## Glycine max Germin-like protein (GLYMA_17G049800)

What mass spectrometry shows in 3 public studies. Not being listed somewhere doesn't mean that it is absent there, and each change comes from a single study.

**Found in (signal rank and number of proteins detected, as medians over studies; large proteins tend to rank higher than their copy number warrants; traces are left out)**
- leaf (Glycine max with Tetranychus urticae) [no. 40 of 840 (1 study)]
- leaf [no. 150 of 1800 (3 studies, 43 to 440)]

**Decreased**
- low phosphate vs high phosphate, in first trifoliate leaves of soybean (Williams 82) seedlings grown hydroponically: 2.1-fold (n=3)